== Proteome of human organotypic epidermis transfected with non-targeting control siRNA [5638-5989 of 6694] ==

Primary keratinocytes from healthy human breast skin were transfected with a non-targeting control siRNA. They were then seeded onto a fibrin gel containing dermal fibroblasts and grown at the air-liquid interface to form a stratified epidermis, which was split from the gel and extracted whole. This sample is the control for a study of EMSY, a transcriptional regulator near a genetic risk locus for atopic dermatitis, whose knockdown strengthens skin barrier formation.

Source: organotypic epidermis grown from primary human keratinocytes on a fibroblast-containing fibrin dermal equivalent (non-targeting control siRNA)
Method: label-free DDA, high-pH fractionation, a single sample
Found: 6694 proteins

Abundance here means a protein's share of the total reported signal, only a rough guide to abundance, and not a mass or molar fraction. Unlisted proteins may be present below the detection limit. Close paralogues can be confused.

PR domain zinc finger protein 2 (PRDM2): 1.8 ppm; E3 ubiquitin ligase RNF121 (RNF121): 1.8 ppm; Cytoplasmic dynein 2 heavy chain 1 (DYNC2H1): 1.8 ppm; WD repeat-containing protein 74 (WDR74): 1.8 ppm; Cyclin-dependent kinase 18 (CDK18): 1.8 ppm; FH2 domain-containing protein 1 (FHDC1): 1.8 ppm; NADH dehydrogenase [ubiquinone] 1 alpha subcomplex assembly factor 3 (NDUFAF3): 1.8 ppm; Apoptotic protease-activating factor 1 (APAF1): 1.8 ppm; Protein FAM3A (FAM3A): 1.8 ppm; Guanine nucleotide exchange factor C9orf72 (C9orf72): 1.8 ppm; Transcription elongation factor, mitochondrial (TEFM): 1.8 ppm; Calmin (CLMN): 1.8 ppm; Transcription factor Jun (JUN): 1.8 ppm; DNA ligase 1 (LIG1): 1.8 ppm; RCC1-like G exchanging factor-like protein (RCC1L): 1.8 ppm; Kinesin-like protein KIF16B (KIF16B): 1.8 ppm; Replication termination factor 2 (RTF2): 1.8 ppm; Formin-binding protein 4 (FNBP4): 1.8 ppm; Neutral amino acid transporter 9 (SLC38A9): 1.8 ppm; Beta-arrestin-2 (ARRB2): 1.8 ppm; Crooked neck-like protein 1 (CRNKL1): 1.8 ppm; Interferon-induced protein 44 (IFI44): 1.8 ppm; UPF0415 protein C7orf25 (C7orf25): 1.8 ppm; MAM domain-containing protein 2 (MAMDC2): 1.8 ppm; Membrane-associated phosphatidylinositol transfer protein 3 (PITPNM3): 1.8 ppm.
Survival of motor neuron-related-splicing factor 30 (SMNDC1): 1.7 ppm; La-related protein 1B (LARP1B): 1.7 ppm; RUS family member 1 (RUSF1): 1.7 ppm; Collagen alpha-2(VI) chain (COL6A2): 1.7 ppm; Mapk-regulated corepressor-interacting protein 1 (MCRIP1): 1.7 ppm; DENN domain-containing protein 2C (DENND2C): 1.7 ppm; Phosphatidylinositol 4-kinase type 2-beta (PI4K2B): 1.7 ppm; Leukocyte receptor cluster member 9 (LENG9): 1.7 ppm; DNA-directed RNA polymerase III subunit RPC2 (POLR3B): 1.7 ppm; tRNA N(3)-cytidine methyltransferase METTL2A (METTL2A/METTL2B): 1.7 ppm; Rho guanine nucleotide exchange factor 28 (ARHGEF28): 1.7 ppm; Sulfate transporter (SLC26A2): 1.7 ppm; DnaJ homolog subfamily C member 21 (DNAJC21): 1.7 ppm; Tectonin beta-propeller repeat-containing protein 1 (TECPR1): 1.7 ppm; Monocarboxylate transporter 4 (SLC16A3): 1.7 ppm; Run domain Beclin-1-interacting and cysteine-rich domain-containing protein (RUBCN): 1.7 ppm; E3 ubiquitin-protein ligase RNF139 (RNF139): 1.7 ppm; THO complex subunit 7 (THOC7): 1.7 ppm; Tyrosine-protein kinase Fyn (FYN): 1.7 ppm; ORM1-like protein 3 (ORMDL3): 1.7 ppm; General transcription factor IIH subunit 2-like protein (GTF2H2C/GTF2H2): 1.7 ppm; Oxysterol-binding protein 2 (OSBP2): 1.7 ppm; Transcription initiation factor TFIID subunit 9 (TAF9): 1.7 ppm; S-adenosyl-L-methionine-dependent tRNA 4-demethylwyosine synthase TYW1 (TYW1): 1.7 ppm; [Pyruvate dehydrogenase (acetyl-transferring)] kinase isozyme 2, mitochondrial (PDK2): 1.7 ppm.
Transmembrane protein 127 (TMEM127): 1.7 ppm; UDP-glucuronosyltransferase 1A6 (UGT1A6): 1.7 ppm; Nuclear receptor-binding factor 2 (NRBF2): 1.7 ppm; Coiled-coil and C2 domain-containing protein 1B (CC2D1B): 1.7 ppm; Mediator of RNA polymerase II transcription subunit 31 (MED31): 1.7 ppm; Cysteine protease ATG4A (ATG4A): 1.7 ppm; Lysine-specific demethylase 5A (KDM5A): 1.7 ppm; Phosducin-like protein (PDCL): 1.7 ppm; M-phase phosphoprotein 8 (MPHOSPH8): 1.7 ppm; Transcription factor SOX-15 (SOX15): 1.7 ppm; Immunoglobulin superfamily containing leucine-rich repeat protein (ISLR): 1.7 ppm; Bromodomain-containing protein 4 (BRD4): 1.7 ppm; Biorientation of chromosomes in cell division protein 1-like 1 (BOD1L1): 1.7 ppm; Protein-L-isoaspartate O-methyltransferase domain-containing protein 1 (PCMTD1): 1.7 ppm; Methylated-DNA--protein-cysteine methyltransferase (MGMT): 1.7 ppm; Cullin-9 (CUL9): 1.7 ppm; E3 ubiquitin-protein ligase RNF25 (RNF25): 1.7 ppm; Peptidyl-prolyl cis-trans isomerase FKBP11 (FKBP11): 1.7 ppm; Protein kinase C alpha type (PRKCA): 1.7 ppm; Diacylglycerol kinase eta (DGKH): 1.7 ppm; Serine/threonine-protein kinase pim-1 (PIM1): 1.7 ppm; Mineralization regulator ANKH (ANKH): 1.6 ppm; Magnesium transporter NIPA1 (NIPA1): 1.6 ppm; Lysosomal proton-coupled steroid conjugate and bile acid symporter SLC46A3 (SLC46A3): 1.6 ppm; Mitochondrial peptide methionine sulfoxide reductase (MSRA): 1.6 ppm.
Arginine-glutamic acid dipeptide repeats protein (RERE): 1.6 ppm; DEP domain-containing mTOR-interacting protein (DEPTOR): 1.6 ppm; Peroxisomal N(1)-acetyl-spermine/spermidine oxidase (PAOX): 1.6 ppm; Inosine-5'-monophosphate dehydrogenase 1 (IMPDH1): 1.6 ppm; Transmembrane protein 14C (TMEM14C): 1.6 ppm; Glycosyltransferase 8 domain-containing protein 1 (GLT8D1): 1.6 ppm; Protein NEDD1 (NEDD1): 1.6 ppm; Tyrosine-protein phosphatase non-receptor type 2 (PTPN2): 1.6 ppm; Nicotinate-nucleotide pyrophosphorylase [carboxylating] (QPRT): 1.6 ppm; Coenzyme Q-binding protein COQ10 homolog B, mitochondrial (COQ10B): 1.6 ppm; Scaffold attachment factor B2 (SAFB2): 1.6 ppm; Protein preY, mitochondrial (PYURF): 1.6 ppm; DDB1- and CUL4-associated factor 11 (DCAF11): 1.6 ppm; C1GALT1-specific chaperone 1 (C1GALT1C1): 1.6 ppm; GPN-loop GTPase 2 (GPN2): 1.6 ppm; ER degradation-enhancing alpha-mannosidase-like protein 1 (EDEM1): 1.6 ppm; Nuclear receptor coactivator 3 (NCOA3): 1.6 ppm; Nucleoside diphosphate kinase homolog 7 (NME7): 1.6 ppm; Rab9 effector protein with kelch motifs (RABEPK): 1.6 ppm; Tetratricopeptide repeat protein 13 (TTC13): 1.6 ppm; GRAM domain-containing protein 4 (GRAMD4): 1.6 ppm; Transforming acidic coiled-coil-containing protein 1 (TACC1): 1.6 ppm; 7-methylguanosine phosphate-specific 5'-nucleotidase (NT5C3B): 1.6 ppm; Methionine-R-sulfoxide reductase B2, mitochondrial (MSRB2): 1.6 ppm; Lysosomal cobalamin transporter ABCD4 (ABCD4): 1.6 ppm.
Kunitz-type protease inhibitor 2 (SPINT2): 1.6 ppm; Origin recognition complex subunit 5 (ORC5): 1.6 ppm; Caspase recruitment domain-containing protein 6 (CARD6): 1.6 ppm; Dolichyl-diphosphooligosaccharide--protein glycosyltransferase subunit TUSC3 (TUSC3): 1.6 ppm; Coiled-coil domain-containing protein 80 (Ccdc80): 1.6 ppm; Chromatin-remodeling ATPase INO80 (INO80): 1.6 ppm; AFG1-like ATPase (AFG1L): 1.6 ppm; TAF6-like RNA polymerase II p300/CBP-associated factor-associated factor 65 kDa subunit 6L (TAF6L): 1.6 ppm; Protein LSM14 homolog B (LSM14B): 1.6 ppm; Peroxisome assembly protein 26 (PEX26): 1.6 ppm; Dyslexia-associated protein KIAA0319-like protein (KIAA0319L): 1.6 ppm; Mediator of RNA polymerase II transcription subunit 16 (MED16): 1.6 ppm; Protein FAM110A (FAM110A): 1.6 ppm; Polypeptide N-acetylgalactosaminyltransferase 4 (GALNT4): 1.6 ppm; Collagen alpha-2(I) chain (COL1A2): 1.6 ppm; Transmembrane protein 62 (TMEM62): 1.6 ppm; DNA-directed RNA polymerase II subunit RPB9 (POLR2I): 1.6 ppm; Lymphocyte function-associated antigen 3 (CD58): 1.6 ppm; Elongator complex protein 6 (ELP6): 1.6 ppm; Histone deacetylase 7 (HDAC7): 1.6 ppm; cDNA FLJ78674, highly similar to Homo sapiens desmocollin type 4 (A8K6T3): 1.6 ppm; Dihydroorotate dehydrogenase (quinone), mitochondrial (DHODH): 1.6 ppm; Q6IQJ2: 1.6 ppm; Protein LTV1 homolog (LTV1): 1.5 ppm; Endoplasmic reticulum protein SC65 (P3H4): 1.5 ppm.
Apolipoprotein E (APOE): 1.5 ppm; Sentrin-specific protease 6 (SENP6): 1.5 ppm; Dimethyladenosine transferase 1, mitochondrial (TFB1M): 1.5 ppm; Ligand-dependent nuclear receptor-interacting factor 1 (LRIF1): 1.5 ppm; Nucleolar MIF4G domain-containing protein 1 (NOM1): 1.5 ppm; Mediator of RNA polymerase II transcription subunit 27 (MED27): 1.5 ppm; Formin-binding protein 1 (FNBP1): 1.5 ppm; Dehydrogenase/reductase SDR family member 6 (BDH2): 1.5 ppm; Out at first protein homolog (OAF): 1.5 ppm; Adhesion G-protein coupled receptor F1 (ADGRF1): 1.5 ppm; Maestro heat-like repeat-containing protein family member 6 (MROH6): 1.5 ppm; Centriole and centriolar satellite protein OFD1 (OFD1): 1.5 ppm; tRNA-queuosine alpha-mannosyltransferase (GTDC1): 1.5 ppm; Estradiol 17-beta-dehydrogenase 11 (HSD17B11): 1.5 ppm; Nuclear transcription factor Y subunit beta (NFYB): 1.5 ppm; CCR4-NOT transcription complex subunit 6 (CNOT6): 1.5 ppm; Interleukin-4 receptor subunit alpha (IL4R): 1.5 ppm; NEDD4-like E3 ubiquitin-protein ligase WWP2 (WWP2): 1.5 ppm; Nonsense-mediated mRNA decay factor SMG5 (SMG5): 1.5 ppm; Palmitoyltransferase ZDHHC5 (ZDHHC5): 1.5 ppm; Unconventional myosin-IXa (MYO9A): 1.5 ppm; Sharpin (SHARPIN): 1.5 ppm; Protein Wnt-5a (WNT5A): 1.5 ppm; Synaptojanin-1 (SYNJ1): 1.5 ppm; Cleavage and polyadenylation specificity factor subunit 4 (CPSF4): 1.5 ppm.
Torsin-4A (TOR4A): 1.5 ppm; Pancreatic progenitor cell differentiation and proliferation factor (PPDPF): 1.5 ppm; Small ribosomal subunit protein uS11m (MRPS11): 1.5 ppm; Adenylate cyclase type 7 (ADCY7): 1.5 ppm; Serine/threonine-protein kinase 4 (STK4): 1.5 ppm; Lysine-specific demethylase 9 (RSBN1): 1.5 ppm; Myelin protein zero-like protein 1 (MPZL1): 1.5 ppm; ADP-ribosylation factor-like protein 11 (ARL11): 1.5 ppm; NACHT, LRR and PYD domains-containing protein 1 (NLRP1): 1.5 ppm; Serine/threonine-protein kinase SIK3 (SIK3): 1.5 ppm; Nucleolar protein 8 (NOL8): 1.5 ppm; Adenosine 3'-phospho 5'-phosphosulfate transporter 2 (SLC35B3): 1.5 ppm; Periostin (POSTN): 1.5 ppm; Type II inositol 1,4,5-trisphosphate 5-phosphatase (INPP5B): 1.5 ppm; Phosphatidylinositol 3,4,5-trisphosphate 5-phosphatase 2 (INPPL1): 1.4 ppm; Cytochrome P450 7B1 (CYP7B1): 1.4 ppm; Heat shock factor protein 1 (HSF1): 1.4 ppm; Epithelial cell adhesion molecule (EPCAM): 1.4 ppm; Zinc finger and BTB domain-containing protein 43 (ZBTB43): 1.4 ppm; Protein unc-119 homolog A (UNC119): 1.4 ppm; Methyltransferase-like 26 (METTL26): 1.4 ppm; Teneurin-4 (TENM4): 1.4 ppm; Transmembrane protein 134 (TMEM134): 1.4 ppm; Bromodomain-containing protein 9 (BRD9): 1.4 ppm; Mitochondrial import inner membrane translocase subunit Tim10 B (TIMM10B): 1.4 ppm.
PH and SEC7 domain-containing protein 4 (PSD4): 1.4 ppm; Rho guanine nucleotide exchange factor 19 (ARHGEF19): 1.4 ppm; Tyrosine-protein kinase Tec (TEC): 1.4 ppm; Heat shock 70 kDa protein 12A (HSPA12A): 1.4 ppm; Signal-induced proliferation-associated 1-like protein 2 (SIPA1L2): 1.4 ppm; Adhesion G protein-coupled receptor F4 (ADGRF4): 1.4 ppm; 2-oxoglutarate and iron-dependent oxygenase JMJD4 (JMJD4): 1.4 ppm; Cathepsin S (CTSS): 1.4 ppm; Mothers against decapentaplegic homolog 5 (SMAD5): 1.4 ppm; Probable ATP-dependent RNA helicase DDX60-like (DDX60L): 1.4 ppm; Opioid growth factor receptor-like protein 1 (OGFRL1): 1.4 ppm; TBC domain-containing protein kinase-like protein (TBCK): 1.4 ppm; Chromodomain-helicase-DNA-binding protein 3 (CHD3): 1.4 ppm; 25-hydroxyvitamin D-1 alpha hydroxylase, mitochondrial (CYP27B1): 1.4 ppm; Aprataxin (APTX): 1.4 ppm; Histone-lysine N-methyltransferase SMYD3 (SMYD3): 1.4 ppm; Cytochrome P450 2W1 (CYP2W1): 1.4 ppm; StAR-related lipid transfer protein 3 (STARD3): 1.4 ppm; NAD-capped RNA hydrolase NUDT12 (NUDT12): 1.4 ppm; Bromodomain-containing protein 2 (BRD2): 1.4 ppm; Transmembrane protein 184C (TMEM184C): 1.4 ppm; Transcription factor Dp-1 (TFDP1): 1.4 ppm; SH3 and multiple ankyrin repeat domains protein 2 (SHANK2): 1.4 ppm; Caveolae-associated protein 2 (CAVIN2): 1.4 ppm; Kynureninase (KYNU): 1.4 ppm.
Beta-1,3-galactosyl-O-glycosyl-glycoprotein beta-1,6-N-acetylglucosaminyltransferase 3 (GCNT3): 1.4 ppm; Two pore channel protein 2 (TPCN2): 1.4 ppm; NF-X1-type zinc finger protein NFXL1 (NFXL1): 1.4 ppm; Cytochrome P450 1B1 (CYP1B1): 1.4 ppm; MAL-like protein (MALL): 1.4 ppm; Coiled-coil domain-containing protein 120 (CCDC120): 1.4 ppm; F-box/WD repeat-containing protein 5 (FBXW5): 1.4 ppm; Wings apart-like protein homolog (WAPL): 1.4 ppm; Zinc finger protein 512 (ZNF512): 1.4 ppm; Forkhead box protein C1 (FOXC1): 1.4 ppm; Mitogen-activated protein kinase kinase kinase 2 (MAP3K2): 1.4 ppm; Mitochondrial import inner membrane translocase subunit Tim22 (TIMM22): 1.4 ppm; UPF0696 protein C11orf68 (C11orf68): 1.4 ppm; Centrosomal protein 43 (CEP43): 1.4 ppm; SH3 domain-containing protein 21 (SH3D21): 1.4 ppm; AN1-type zinc finger protein 2B (ZFAND2B): 1.4 ppm; DNA-3-methyladenine glycosylase (MPG): 1.4 ppm; Regulation of nuclear pre-mRNA domain-containing protein 1A (RPRD1A): 1.4 ppm; Ribitol 5-phosphate transferase FKRP (FKRP): 1.4 ppm; Growth arrest-specific protein 6 (GAS6): 1.4 ppm; Defensin beta 4A (DEFB4A): 1.4 ppm; Melanophilin (MLPH): 1.3 ppm; Diacylglycerol kinase theta (DGKQ): 1.3 ppm; Anthrax toxin receptor 1 (ANTXR1): 1.3 ppm; Transmembrane protein 267 (TMEM267): 1.3 ppm.
Splicing factor Cactin (CACTIN): 1.3 ppm; Ubiquitin-conjugating enzyme E2 R2 (UBE2R2): 1.3 ppm; Interferon-induced protein with tetratricopeptide repeats 3 (IFIT3): 1.3 ppm; Anoctamin-8 (ANO8): 1.3 ppm; Protein FAM118A (FAM118A): 1.3 ppm; Serine/threonine-protein kinase tousled-like 2 (TLK2): 1.3 ppm; RING finger and SPRY domain-containing protein 1 (RSPRY1): 1.3 ppm; Peroxisomal ATPase PEX6 (PEX6): 1.3 ppm; DCN1-like protein 5 (DCUN1D5): 1.3 ppm; Pseudouridylate synthase TRUB1 (TRUB1): 1.3 ppm; 6-phosphogluconate dehydrogenase, decarboxylating (B4DL86): 1.3 ppm; Nesprin-3 (SYNE3): 1.3 ppm; Mechanosensitive cation channel TMEM63B (TMEM63B): 1.3 ppm; Butyrophilin subfamily 2 member A1 (BTN2A1): 1.3 ppm; Voltage-gated potassium channel subunit beta-2 (KCNAB2): 1.3 ppm; BLOC-2 complex member HPS6 (HPS6): 1.3 ppm; Interferon regulatory factor 9 (IRF9): 1.3 ppm; Cathepsin Z (CTSZ): 1.3 ppm; Cilia- and flagella-associated protein 36 (CFAP36): 1.3 ppm; Oxidized purine nucleoside triphosphate hydrolase (NUDT1): 1.3 ppm; Fanconi anemia core complex-associated protein 100 (FAAP100): 1.3 ppm; BRCA2-interacting transcriptional repressor EMSY (EMSY): 1.3 ppm; H0VNN0: 1.3 ppm; Probable helicase senataxin (SETX): 1.3 ppm; Retinoblastoma-associated protein (RB1): 1.3 ppm.
Tsukushi (TSKU): 1.3 ppm; BTB/POZ domain-containing protein KCTD1 (KCTD1): 1.3 ppm; Tafazzin (TAFAZZIN): 1.3 ppm; NEDD8 ultimate buster 1 (NUB1): 1.3 ppm; Protein NATD1 (NATD1): 1.3 ppm; Clathrin light chain B (CLTB): 1.3 ppm; Uncharacterized protein C6orf141 (C6orf141): 1.3 ppm; Distal membrane-arm assembly complex protein 2 (DMAC2): 1.3 ppm; Fatty-acid amide hydrolase 2 (FAAH2): 1.3 ppm; Signal peptide peptidase-like 2B (SPPL2B): 1.3 ppm; m7GpppN-mRNA hydrolase (DCP2): 1.2 ppm; Mitotic interactor and substrate of PLK1 (MISP): 1.2 ppm; Krev interaction trapped protein 1 (KRIT1): 1.2 ppm; Probable tRNA(His) guanylyltransferase (THG1L): 1.2 ppm; VWFA and cache domain-containing protein 1 (CACHD1): 1.2 ppm; Numb-like protein (NUMBL): 1.2 ppm; Rap guanine nucleotide exchange factor 1 (RAPGEF1): 1.2 ppm; Guanine nucleotide exchange factor subunit RIC1 (RIC1): 1.2 ppm; Protein kintoun (DNAAF2): 1.2 ppm; Dual specificity mitogen-activated protein kinase kinase 5 (MAP2K5): 1.2 ppm; Androgen-induced gene 1 protein (AIG1): 1.2 ppm; POU domain, class 2, transcription factor 1 (POU2F1): 1.2 ppm; E1A-binding protein p400 (EP400): 1.2 ppm; ADP-ribosylation factor-like protein 10 (ARL10): 1.2 ppm; TNF receptor-associated factor 3 (TRAF3): 1.2 ppm.
Pantothenate kinase 1 (PANK1): 1.2 ppm; E3 ubiquitin-protein ligase AMFR (AMFR): 1.2 ppm; Tetraspanin-9 (TSPAN9): 1.2 ppm; E3 ubiquitin-protein ligase BRE1B (RNF40): 1.2 ppm; Neuralized-like protein 4 (NEURL4): 1.2 ppm; Pre-B-cell leukemia transcription factor 1 (PBX1): 1.2 ppm; Zinc finger C3H1 domain-containing protein (ZFC3H1): 1.2 ppm; Tyrosine-protein kinase JAK2 (Jak2): 1.2 ppm; G patch domain-containing protein 1 (GPATCH1): 1.2 ppm; T0U7X2: 1.2 ppm; Mitochondrial ornithine transporter 1 (SLC25A15): 1.2 ppm; Discoidin, CUB and LCCL domain-containing protein 1 (DCBLD1): 1.2 ppm; chd3: 1.2 ppm; Ribosome assembly protein METTL17, mitochondrial (METTL17): 1.2 ppm; A0A088A383: 1.2 ppm; myh9a: 1.2 ppm; Proprotein convertase subtilisin/kexin type 9 (PCSK9): 1.2 ppm; Phosphatidylinositol-glycan-specific phospholipase D (GPLD1): 1.2 ppm; GPI alpha-1,2-mannosyltransferase 3 (PIGB): 1.2 ppm; Zinc finger protein 574 (ZNF574): 1.2 ppm; Bromodomain-containing protein 3 (BRD3): 1.2 ppm; Protein Wiz (WIZ): 1.2 ppm; Vitamin D3 receptor (VDR): 1.2 ppm; Serine/arginine-rich splicing factor 6 (SRSF6): 1.2 ppm; Chondroitin sulfate glucuronyltransferase (CHPF2): 1.2 ppm.
GMP reductase 1 (GMPR): 1.2 ppm; Transmembrane protein 263 (TMEM263): 1.2 ppm; Forkhead box protein O1 (FOXO1): 1.2 ppm; 5-taurinomethyluridine-[tRNA] synthase subunit GTPB3, mitochondrial (GTPBP3): 1.2 ppm; Zinc finger protein basonuclin-1 (BNC1): 1.2 ppm; Vacuolar fusion protein MON1 homolog A (MON1A): 1.2 ppm; Solute carrier family 22 member 23 (SLC22A23): 1.2 ppm; KATNB1-like protein 1 (KATNBL1): 1.2 ppm; Transmembrane protein 192 (TMEM192): 1.2 ppm; Roquin-1 (RC3H1): 1.2 ppm; Latent-transforming growth factor beta-binding protein 1 (LTBP1): 1.2 ppm; AP-4 complex accessory subunit RUSC2 (RUSC2): 1.2 ppm; GRB2-associated and regulator of MAPK protein 1 (GAREM1): 1.2 ppm; BTB/POZ domain-containing protein KCTD12 (KCTD12): 1.2 ppm; Insulin-like growth factor-binding protein 7 (IGFBP7): 1.2 ppm; Immunoglobulin superfamily member 8 (IGSF8): 1.2 ppm; Eukaryotic elongation factor 2 kinase (EEF2K): 1.2 ppm; Large ribosomal subunit protein mL54 (MRPL54): 1.2 ppm; EVI5-like protein (EVI5L): 1.2 ppm; Intercellular adhesion molecule 1 (ICAM1): 1.2 ppm; Josephin-2 (JOSD2): 1.2 ppm; Magnesium-dependent phosphatase 1 (MDP1): 1.2 ppm; Apoptosis-resistant E3 ubiquitin protein ligase 1 (AREL1): 1.2 ppm; Peroxisomal targeting signal 2 receptor (PEX7): 1.2 ppm; Beclin-1 (BECN1): 1.2 ppm.
E3 ubiquitin-protein ligase SH3RF1 (SH3RF1): 1.2 ppm; Lysophosphatidic acid phosphatase type 6 (ACP6): 1.2 ppm; C-myc promoter-binding protein (DENND4A): 1.2 ppm; Transmembrane protease serine 11B (TMPRSS11B): 1.2 ppm; Zinc finger MIZ domain-containing protein 2 (ZMIZ2): 1.1 ppm; Serine/threonine-protein kinase TAO2 (TAOK2): 1.1 ppm; Rho GTPase-activating protein 26 (ARHGAP26): 1.1 ppm; Helicase SRCAP (SRCAP): 1.1 ppm; Collagen alpha-1(I) chain (COL1A1): 1.1 ppm; Cyclin-dependent kinase 19 (CDK19): 1.1 ppm; TRPM8 channel-associated factor 1 (TCAF1): 1.1 ppm; 6-phosphofructo-2-kinase/fructose-2,6-bisphosphatase 4 (PFKFB4): 1.1 ppm; Fibulin-2 (FBLN2): 1.1 ppm; Histone acetyltransferase p300 (EP300): 1.1 ppm; Nuclear receptor coactivator 7 (NCOA7): 1.1 ppm; Tripartite motif-containing protein 14 (TRIM14): 1.1 ppm; Hsp90 co-chaperone Cdc37-like 1 (CDC37L1): 1.1 ppm; Metaxin-3 (MTX3): 1.1 ppm; Beta-1,4-galactosyltransferase 7 (B4GALT7): 1.1 ppm; WD repeat-containing protein 89 (WDR89): 1.1 ppm; Guanine nucleotide exchange protein SMCR8 (SMCR8): 1.1 ppm; Homeobox protein Meis2 (MEIS1): 1.1 ppm; LIM and calponin homology domains-containing protein 1 (LIMCH1): 1.1 ppm; Small ribosomal subunit protein mS37 (CHCHD1): 1.1 ppm; A0A088A7X2: 1.1 ppm.
Craniofacial development protein 1 (CFDP1): 1.1 ppm; Pecanex-like protein 3 (PCNX3): 1.1 ppm.